## Drosophila melanogaster alpha-Est7, Carboxylic ester hydrolase

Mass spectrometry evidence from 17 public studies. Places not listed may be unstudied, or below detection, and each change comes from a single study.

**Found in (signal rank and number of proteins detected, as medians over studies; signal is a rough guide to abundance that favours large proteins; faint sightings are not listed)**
head; #540 of 5300 (3 studies, 340 to 670)
whole body; #490 of 3100 (3 studies, 410 to 1200)
prepupa; #770 of 6900 (1 study)
flight muscle; #450 of 2200 (1 study)
larva; #750 of 5100 (2 studies, 580 to 920)
S2R+ cells; #820 of 4200 (1 study)
female reproductive tract; #560 of 1700 (1 study)
midgut; #900 of 1400 (2 studies, 880 to 910)
testis; #3000 of 5700 (1 study)

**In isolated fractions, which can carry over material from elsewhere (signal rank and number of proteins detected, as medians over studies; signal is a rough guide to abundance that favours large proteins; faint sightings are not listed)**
S2 cells, lipid droplets; #40 of 4100 (1 study)
L2-4 cells, membranes; #500 of 3900 (1 study)
L2-4 cells, soluble nuclear extract; #520 of 3800 (1 study)
L2-4 cells, chromatin; #610 of 3400 (1 study)
L2-4 cells, cytoplasm; #900 of 3300 (1 study)

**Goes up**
dissected guts of adult male Drosophila melanogaster; P. entomophila infection (6 h) vs uninfected: 1.7x (n=5)
dissected guts of adult male Drosophila melanogaster; P. entomophila infection (16 h) vs uninfected: 1.8x (n=5)
dissected guts of adult female Drosophila melanogaster; P. entomophila infection (16 h) vs uninfected: 1.9x (n=5)

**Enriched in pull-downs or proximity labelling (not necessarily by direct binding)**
NeutrAvidin pull-downs of biotinylated proteins from fat body of Drosophila melanogaster larvae 6 h after wing imaginal disc ablation; Golgi Mgat2-TurboID vs cytosolic V5-TurboID labeling: 2.2x (n=3)
NeutrAvidin pull-downs of biotinylated proteins from fat body of Drosophila melanogaster larvae 6 h after wing imaginal disc ablation; ER BirA*G3-ER vs cytosolic V5-TurboID labeling: 3.2x (n=3)